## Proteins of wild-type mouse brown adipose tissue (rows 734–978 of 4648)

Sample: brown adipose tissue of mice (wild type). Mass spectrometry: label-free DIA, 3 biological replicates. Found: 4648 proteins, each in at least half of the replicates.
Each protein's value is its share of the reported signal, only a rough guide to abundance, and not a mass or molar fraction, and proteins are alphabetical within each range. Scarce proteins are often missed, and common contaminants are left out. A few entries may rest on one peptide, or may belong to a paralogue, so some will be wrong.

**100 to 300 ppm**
Abcd3; Acaa1a; Acaa1b/Acaa1a; Acp1; Acp6; Actr1a/Actr1b; Actr3; Acyp2; Adissp; Adk; Afg1l; Agk; Ahsg; Akr1b7/Akr1b8; Akr1b8.
Akr1e2; Alad; Aldh5a1; Anp32b; Anxa4; Ap1b1/Ap2b1; Apoe; Arl8a/Arl8b; Arl8b; Arpc5; Atp1a1; Atp4a/Atp1a2/Atp1a1; Atp5f1e; Atp5mj; Atp6v1a.
Atp6v1b2; B2m; Bgn/Dcn; Bpnt1; C3; Canx; Capn2; Capns1; Capza2; Cct2; Cct3; Cct4; Cd300lg; Cdh13; Cdh5.
Ces1f; Cfl2; Chp1; Ckb; Clpp; Cluh; Cnrip1; Col15a1; Col1a2; Col4a2; Copa; Coq5; Coq7; Cox7a2; Crip2.
Cryz; Cyb5b; Dars1; Ddost; Ddx39b; Ddx3x; Ddx3y/Ddx3x; Derl1; Dgat1; Dhodh; Dlg1; Dnajc11; Dnm1l; Dstn; Echdc2.
Ehd4/Ehd3/Ehd1; Eif2s3x/Eif2s3y; Eif3b; Eif5; Emc1; Epb41l2; Eprs1; Fam210a; Fkbp3; Flna; Fth1; Ftl1; G3bp2; Gda; Gfm1.
Ghitm; Glod4; Glrx3; Glrx5; Gmpr; Gna11/Gnaq/Gna14; Gnai1/Gnai2/Gnai3; Gpx3; Gyg1; Hagh; Has1; Hccs; Hdhd2; Hdhd3; Hebp1.
Higd1a; Hint2; Hnrnpa1; Hnrnph1/Hnrnpf; Hnrnpl; Hnrnpm; Hspa4; Htra2; Hyou1; Ide; Ighg2b; Iqgap1; Isoc1; Itih2; Klhdc7a.
Kng1; Lama4; Lamp1; Lasp1; Lrrc59; Magee1; Mavs; Mcee; Mgst3; Mif; Mlycd; Mpdu1; Mrpl44; Mrps24; Mrps34.
mt-Nd2; Mvp; Myh10/Myh9; Myh7b/Myh11/Myh3/…; Myh8; Myl6; Naca; Nadk2; Naprt; Ncl; Ndufa3; Ndufaf1; Ndufv3; Nfu1; Nos1.
Npc2; Npm1; Nrp1; Nudt5; Ociad1; Ogn; Oplah; Oxnad1; P4hb; Pa2g4; Pck2/Pck1; Pdcd6; Pdgfrb/Kdr/Mapk1/…; Plec; Pls1/Lcp1/Pls3.
Pmpca; Podxl; Ppp1ca/Ppp1cb/Ppp1cc; Ppp2r5a; Psma3; Psma5; Psma6; Psmb2; Psmb4; Psmb6; Psmc1; Psmd2; Psme2; Ptbp1; Ptrh2.
Pygm; Rab14; Rhot2; Rmdn3; Rmnd1; Rnh1; Rpl15; Rpl35a; Rpl36a; Rplp1; Rpn1; Rps15; Rps17; Rps24; Rps26.
Rps27l; Rps5; Rsu1; Rtn4ip1; Samhd1; Sdr39u1; Sec22b; Septin11/Septin8; Septin9; Serbp1; Serpinb6; Sf3a1; Slc25a19; Snrpe; Snw1.
Spta1/Sptan1; Sptb/Sptbn1; Srsf1; Srsf2; Srsf3; Srsf7; St13; Stx12; Surf4; Syncrip; Sypl1; Taco1; Tagln; Tcp1; Tfam.
Timm21; Timm23; Tiprl; Tktl2; Tmed4; Tomm40; Tpm2; Tpt1; Tsfm; Tuba3a; Txnrd2; Uba1y/Uba1; Ube2l3; Ube2v1/Ube2v2; Uck1.
Usp5; Vapb/Vapa; Vps13c; Vps35; Ybx1.